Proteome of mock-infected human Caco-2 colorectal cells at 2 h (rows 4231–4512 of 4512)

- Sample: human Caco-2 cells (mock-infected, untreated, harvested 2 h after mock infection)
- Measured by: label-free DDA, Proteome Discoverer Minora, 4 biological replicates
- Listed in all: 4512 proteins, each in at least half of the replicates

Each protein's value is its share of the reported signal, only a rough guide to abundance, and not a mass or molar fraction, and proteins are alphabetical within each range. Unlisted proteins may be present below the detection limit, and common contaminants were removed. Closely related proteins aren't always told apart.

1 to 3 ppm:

| gene | protein |
| --- | --- |
| AAK1 | AP2-associated protein kinase 1 |
| ABCG2 | Broad substrate specificity ATP-binding cassette transporter ABCG2 |
| ACTBL2 | Beta-actin-like protein 2 |
| AGT | Angiotensinogen |
| AKAP13 | A-kinase anchor protein 13 |
| AKR1C2 | Aldo-keto reductase family 1 member C2 |
| ANKS1A | Ankyrin repeat and SAM domain-containing protein 1A |
| ARFGEF1 | Brefeldin A-inhibited guanine nucleotide-exchange protein 1 |
| ARHGAP27 | Rho GTPase-activating protein 27 |
| ARHGEF11 | Rho guanine nucleotide exchange factor 11 |
| ARID4A | AT-rich interactive domain-containing protein 4A |
| ARIH1 | E3 ubiquitin-protein ligase ARIH1 |
| ARPIN | Arpin |
| ATG7 | Ubiquitin-like modifier-activating enzyme ATG7 |
| ATP11B | Phospholipid-transporting ATPase IF |
| ATP9A | Probable phospholipid-transporting ATPase IIA |
| BAZ2A | Bromodomain adjacent to zinc finger domain protein 2A |
| BICC1 | Protein bicaudal C homolog 1 |
| BLM | RecQ-like DNA helicase BLM |
| BLOC1S4 | Biogenesis of lysosome-related organelles complex 1 subunit 4 |
| BLOC1S5 | Biogenesis of lysosome-related organelles complex 1 subunit 5 |
| BOLA3 | BolA-like protein 3 |
| BORCS5 | BLOC-1-related complex subunit 5 |
| BRAP | BRCA1-associated protein |
| BRD8 | Bromodomain-containing protein 8 |
| BSPRY | B box and SPRY domain-containing protein |
| C11orf54 | Ester hydrolase C11orf54 |
| CAB39L | Calcium-binding protein 39-like |
| CASC3 | Protein CASC3 |
| CASP4 | Caspase-4 |
| CC2D1B | Coiled-coil and C2 domain-containing protein 1B |
| CCDC117 | Coiled-coil domain-containing protein 117 |
| CCNYL1 | Cyclin-Y-like protein 1 |
| CDC42EP4 | Cdc42 effector protein 4 |
| CDCA2 | Cell division cycle-associated protein 2 |
| CDH3 | Cadherin-3 |
| CDKN2AIP | CDKN2A-interacting protein |
| CEP131 | Centrosomal protein of 131 kDa |
| CHTF18 | Chromosome transmission fidelity protein 18 homolog |
| COMMD1 | COMM domain-containing protein 1 |
| COMMD5 | COMM domain-containing protein 5 |
| COQ8B | Atypical kinase COQ8B, mitochondrial |
| CPNE5 | Copine-5 |
| CSRP2 | Cysteine and glycine-rich protein 2 |
| CTH | Cystathionine gamma-lyase |
| CUTC | Copper homeostasis protein cutC homolog |
| CWF19L2 | CWF19-like protein 2 |
| CYP2W1 | Cytochrome P450 2W1 |
| CYTH2 | Cytohesin-2 |
| DHPS | Deoxyhypusine synthase |
| DIS3L2 | DIS3-like exonuclease 2 |
| DNMT3A | DNA (cytosine-5)-methyltransferase 3A |
| DUS2 | tRNA-dihydrouridine(20) synthase [NAD(P)+]-like |
| EIF2D | Eukaryotic translation initiation factor 2D |
| EIF4G3 | Eukaryotic translation initiation factor 4 gamma 3 |
| ELMO3 | Engulfment and cell motility protein 3 |
| ERCC3 | General transcription and DNA repair factor IIH helicase/translocase subunit XPB |
| FADS1 | Acyl-CoA (8-3)-desaturase |
| FAIM | Fas apoptotic inhibitory molecule 1 |
| FAT1 | Protocadherin Fat 1 |
| FBXL12 | F-box/LRR-repeat protein 12 |
| FBXL18 | F-box/LRR-repeat protein 18 |
| FBXW11 | F-box/WD repeat-containing protein 11 |
| FCF1 | rRNA-processing protein FCF1 homolog |
| FGD4 | FYVE, RhoGEF and PH domain-containing protein 4 |
| FOXA1 | Hepatocyte nuclear factor 3-alpha |
| FPGT | Fucose-1-phosphate guanylyltransferase |
| FXR2 | RNA-binding protein FXR2 |
| FYTTD1 | UAP56-interacting factor |
| GDAP1 | Ganglioside-induced differentiation-associated protein 1 |
| GHDC | GH3 domain-containing protein |
| GIT2 | ARF GTPase-activating protein GIT2 |
| GK3 | Glycerol kinase 3 |
| GNAQ | Guanine nucleotide-binding protein G(q) subunit alpha |
| GNB1L | Guanine nucleotide-binding protein subunit beta-like protein 1 |
| GNPDA2 | Glucosamine-6-phosphate deaminase 2 |
| GOLGA4 | Golgin subfamily A member 4 |
| GSTCD | Glutathione S-transferase C-terminal domain-containing protein |
| HIF1AN | Hypoxia-inducible factor 1-alpha inhibitor |
| HNF1B | Hepatocyte nuclear factor 1-beta |
| IGSF3 | Immunoglobulin superfamily member 3 |
| INTS11 | Integrator complex subunit 11 |
| KIDINS220 | Kinase D-interacting substrate of 220 kDa |
| KIF1B | Kinesin-like protein KIF1B |
| LTN1 | E3 ubiquitin-protein ligase listerin |
| LTV1 | Protein LTV1 homolog |
| MACC1 | Metastasis-associated in colon cancer protein 1 |
| MACROD1 | ADP-ribose glycohydrolase MACROD1 |
| MED19 | Mediator of RNA polymerase II transcription subunit 19 |
| MED23 | Mediator of RNA polymerase II transcription subunit 23 |
| MED29 | Mediator of RNA polymerase II transcription subunit 29 |
| MED30 | Mediator of RNA polymerase II transcription subunit 30 |
| METTL26 | Methyltransferase-like 26 |
| MKLN1 | Muskelin |
| MOCS2 | Molybdopterin synthase catalytic subunit |
| MOSPD2 | Motile sperm domain-containing protein 2 |
| MPP7 | MAGUK p55 subfamily member 7 |
| MPZL2 | Myelin protein zero-like protein 2 |
| MTARC2 | Mitochondrial amidoxime reducing component 2 |
| MTMR2 | Phosphatidylinositol-3,5-bisphosphate 3-phosphatase MTMR2 |
| MVB12B | Multivesicular body subunit 12B |
| MYD88 | Myeloid differentiation primary response protein MyD88 |
| NCDN | Neurochondrin |
| NDRG2 | Protein NDRG2 |
| NECTIN1 | Nectin-1 |
| NFKB2 | Nuclear factor NF-kappa-B p100 subunit |
| NFRKB | Nuclear factor related to kappa-B-binding protein |
| NGRN | Neugrin |
| NKIRAS2 | NF-kappa-B inhibitor-interacting Ras-like protein 2 |
| NMNAT1 | Nicotinamide/nicotinic acid mononucleotide adenylyltransferase 1 |
| NPRL3 | GATOR1 complex protein NPRL3 |
| NSL1 | Kinetochore-associated protein NSL1 homolog |
| NSMCE1 | Non-structural maintenance of chromosomes element 1 homolog |
| OCRL | Inositol polyphosphate 5-phosphatase OCRL |
| ORMDL3 | ORM1-like protein 3 |
| OTUD6B | Deubiquitinase OTUD6B |
| P3H1 | Prolyl 3-hydroxylase 1 |
| PBXIP1 | Pre-B-cell leukemia transcription factor-interacting protein 1 |
| PEX11B | Peroxisomal membrane protein 11B |
| PHC2 | Polyhomeotic-like protein 2 |
| PHLDB1 | Pleckstrin homology-like domain family B member 1 |
| PHRF1 | PHD and RING finger domain-containing protein 1 |
| PIP4K2A | Phosphatidylinositol 5-phosphate 4-kinase type-2 alpha |
| PKN1 | Serine/threonine-protein kinase N1 |
| PLCB1 | 1-phosphatidylinositol 4,5-bisphosphate phosphodiesterase beta-1 |
| PNISR | Arginine/serine-rich protein PNISR |
| POLR1F | DNA-directed RNA polymerase I subunit RPA43 |
| POLR2M | DNA-directed RNA polymerase II subunit GRINL1A, isoforms 4/5 |
| PPIL3 | Peptidyl-prolyl cis-trans isomerase-like 3 |
| PREPL | Prolyl endopeptidase-like |
| PRKCD | Protein kinase C delta type |
| PRPF39 | Pre-mRNA-processing factor 39 |
| PTPRF | Receptor-type tyrosine-protein phosphatase F |
| PXMP2 | Peroxisomal membrane protein 2 |
| RAD51 | DNA repair protein RAD51 homolog 1 |
| RASA1 | Ras GTPase-activating protein 1 |
| REEP4 | Receptor expression-enhancing protein 4 |
| RIOK2 | Serine/threonine-protein kinase RIO2 |
| RMI1 | RecQ-mediated genome instability protein 1 |
| RNF149 | E3 ubiquitin-protein ligase RNF149 |
| RNF213 | E3 ubiquitin-protein ligase RNF213 |
| RPRD1A | Regulation of nuclear pre-mRNA domain-containing protein 1A |
| RUSF1 | RUS family member 1 |
| SCAF1 | Splicing factor, arginine/serine-rich 19 |
| SEC24D | Protein transport protein Sec24D |
| SFXN2 | Sideroflexin-2 |
| SHC1 | SHC-transforming protein 1 |
| SIRT1 | NAD-dependent protein deacetylase sirtuin-1 |
| SLAIN2 | SLAIN motif-containing protein 2 |
| SLC12A4 | Solute carrier family 12 member 4 |
| SLC1A1 | Excitatory amino acid transporter 3 |
| SLC25A12 | Electrogenic aspartate/glutamate antiporter SLC25A12, mitochondrial |
| SLC25A16 | Solute carrier family 25 member 16 |
| SMG1 | Serine/threonine-protein kinase SMG1 |
| SMPDL3B | Acid sphingomyelinase-like phosphodiesterase 3b |
| SNX18 | Sorting nexin-18 |
| SOX9 | Transcription factor SOX-9 |
| SP100 | Nuclear autoantigen Sp-100 |
| SPAG7 | Sperm-associated antigen 7 |
| SRBD1 | S1 RNA-binding domain-containing protein 1 |
| SRSF8 | Serine/arginine-rich splicing factor 8 |
| STAM2 | Signal transducing adapter molecule 2 |
| STAT2 | Signal transducer and activator of transcription 2 |
| STK3 | Serine/threonine-protein kinase 3 |
| SUN2 | SUN domain-containing protein 2 |
| SYF2 | Pre-mRNA-splicing factor SYF2 |
| TAF4 | Transcription initiation factor TFIID subunit 4 |
| TAOK1 | Serine/threonine-protein kinase TAO1 |
| TCEAL4 | Transcription elongation factor A protein-like 4 |
| TCF25 | Ribosome quality control complex subunit TCF25 |
| TDRKH | Tudor and KH domain-containing protein |
| TIMM10B | Mitochondrial import inner membrane translocase subunit Tim10 B |
| TMLHE | Trimethyllysine dioxygenase, mitochondrial |
| TOM1L1 | TOM1-like protein 1 |
| TOPBP1 | DNA topoisomerase 2-binding protein 1 |
| TOR1A | Torsin-1A |
| TPST1 | Protein-tyrosine sulfotransferase 1 |
| TRAFD1 | TRAF-type zinc finger domain-containing protein 1 |
| TRIM24 | Transcription intermediary factor 1-alpha |
| TRIM33 | E3 ubiquitin-protein ligase TRIM33 |
| TRIM71 | E3 ubiquitin-protein ligase TRIM71 |
| TRIOBP | TRIO and F-actin-binding protein |
| TSC2 | Tuberin |
| TUFT1 | Tuftelin |
| UBXN6 | UBX domain-containing protein 6 |
| UQCC6 | Ubiquinol-cytochrome c reductase complex assembly factor 6 |
| USP36 | Ubiquitin carboxyl-terminal hydrolase 36 |
| UXT | Protein UXT |
| VIPAS39 | Spermatogenesis-defective protein 39 homolog |
| WDR6 | tRNA (34-2'-O)-methyltransferase regulator WDR6 |
| XPC | DNA repair protein complementing XP-C cells |
| YBX2 | Y-box-binding protein 2 |
| ZFC3H1 | Zinc finger C3H1 domain-containing protein |
| ZNF148 | Zinc finger protein 148 |
| ZNF592 | Zinc finger protein 592 |
| ZNF593 | Zinc finger protein 593 |
| ZNF787 | Zinc finger protein 787 |

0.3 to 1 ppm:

| gene | description |
| --- | --- |
| AMDHD2 | N-acetylglucosamine-6-phosphate deacetylase |
| ARIH2 | E3 ubiquitin-protein ligase ARIH2 |
| C17orf75 | Protein Njmu-R1 |
| C1orf174 | UPF0688 protein C1orf174 |
| CACTIN | Splicing factor Cactin |
| CDC25C | M-phase inducer phosphatase 3 |
| CHCHD5 | Coiled-coil-helix-coiled-coil-helix domain-containing protein 5 |
| CLCN2 | Chloride channel protein 2 |
| COG7 | Conserved oligomeric Golgi complex subunit 7 |
| COMTD1 | Catechol O-methyltransferase domain-containing protein 1 |
| COQ5 | 2-methoxy-6-polyprenyl-1,4-benzoquinol methylase, mitochondrial |
| CSNK1G1 | Casein kinase I isoform gamma-1 |
| DENND10 | DENN domain-containing protein 10 |
| DENND11 | DENN domain-containing protein 11 |
| EAPP | E2F-associated phosphoprotein |
| EEF1A2 | Elongation factor 1-alpha 2 |
| EHBP1L1 | EH domain-binding protein 1-like protein 1 |
| EIF2AK4 | eIF-2-alpha kinase GCN2 |
| EPHB4 | Ephrin type-B receptor 4 |
| ERBIN | Erbin |
| EZH2 | Histone-lysine N-methyltransferase EZH2 |
| FBP1 | Fructose-1,6-bisphosphatase 1 |
| FBXO21 | F-box only protein 21 |
| GRIPAP1 | GRIP1-associated protein 1 |
| GTSE1 | G2 and S phase-expressed protein 1 |
| HDAC3 | Histone deacetylase 3 |
| HELZ | Probable helicase with zinc finger domain |
| HELZ2 | 3'-5' exoribonuclease HELZ2 |
| INTS9 | Integrator complex subunit 9 |
| ITM2C | Integral membrane protein 2C |
| JADE1 | Protein Jade-1 |
| KLF5 | Krueppel-like factor 5 |
| LACTB | Serine beta-lactamase-like protein LACTB, mitochondrial |
| LZTFL1 | Leucine zipper transcription factor-like protein 1 |
| MAFF | Transcription factor MafF |
| MAP3K4 | Mitogen-activated protein kinase kinase kinase 4 |
| MAP3K7 | Mitogen-activated protein kinase kinase kinase 7 |
| MED14 | Mediator of RNA polymerase II transcription subunit 14 |
| MELK | Maternal embryonic leucine zipper kinase |
| MVB12A | Multivesicular body subunit 12A |
| N4BP1 | NEDD4-binding protein 1 |
| NCBP2AS2 | Protein NCBP2AS2 |
| NCOR2 | Nuclear receptor corepressor 2 |
| NEPRO | Nucleolus and neural progenitor protein |
| NME7 | Nucleoside diphosphate kinase homolog 7 |
| NSUN6 | tRNA (cytosine(72)-C(5))-methyltransferase NSUN6 |
| NT5DC2 | 5'-nucleotidase domain-containing protein 2 |
| OXCT1 | Succinyl-CoA:3-ketoacid coenzyme A transferase 1, mitochondrial |
| PBLD | Phenazine biosynthesis-like domain-containing protein |
| PCYT1B | Choline-phosphate cytidylyltransferase B |
| PDSS2 | All trans-polyprenyl-diphosphate synthase PDSS2 |
| PEX16 | Peroxisomal membrane protein PEX16 |
| PHKA2 | Phosphorylase b kinase regulatory subunit alpha, liver isoform |
| PHLDB2 | Pleckstrin homology-like domain family B member 2 |
| PLBD1 | Phospholipase B-like 1 |
| POLR3B | DNA-directed RNA polymerase III subunit RPC2 |
| PTPRA | Receptor-type tyrosine-protein phosphatase alpha |
| PWWP2A | PWWP domain-containing protein 2A |
| QKI | KH domain-containing RNA-binding protein QKI |
| RASSF7 | Ras association domain-containing protein 7 |
| RICTOR | Rapamycin-insensitive companion of mTOR |
| RSBN1L | Lysine-specific demethylase RSBN1L |
| SAMD4B | Protein Smaug homolog 2 |
| SLC25A17 | Peroxisomal membrane protein PMP34 |
| SLU7 | Pre-mRNA-splicing factor SLU7 |
| SNX11 | Sorting nexin-11 |
| SRPK2 | SRSF protein kinase 2 |
| TBC1D2 | TBC1 domain family member 2A |
| TBP | TATA-box-binding protein |
| TBPL1 | TATA box-binding protein-like 1 |
| TEX2 | Testis-expressed protein 2 |
| TRIM21 | E3 ubiquitin-protein ligase TRIM21 |
| TRIO | Triple functional domain protein |
| TRMT2A | tRNA (uracil-5-)-methyltransferase homolog A |
| TRNAU1AP | tRNA selenocysteine 1-associated protein 1 |
| TTK | Dual specificity protein kinase TTK |
| ZNF217 | Zinc finger protein 217 |

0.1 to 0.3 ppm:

| symbol | protein name |
| --- | --- |
| EXT2 | Exostosin-2 |
| KANSL2 | KAT8 regulatory NSL complex subunit 2 |
| KIAA1671 | Uncharacterized protein KIAA1671 |
| MFN2 | Mitofusin-2 |
| PSMG4 | Proteasome assembly chaperone 4 |
| RAVER2 | Ribonucleoprotein PTB-binding 2 |
| TLK1 | Serine/threonine-protein kinase tousled-like 1 |
| WDR48 | WD repeat-containing protein 48 |